Homo sapiens KIAA1012, KIAA1012, isoform CRA_b

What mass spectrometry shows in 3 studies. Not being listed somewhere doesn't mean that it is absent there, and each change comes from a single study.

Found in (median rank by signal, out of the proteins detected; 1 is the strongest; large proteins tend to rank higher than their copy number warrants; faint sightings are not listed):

craniopharyngioma | #2200 of 5300 (1 study)
coronary artery smooth muscle cells | #2100 of 4000 (1 study)
T2 cells | #2500 of 4700 (1 study)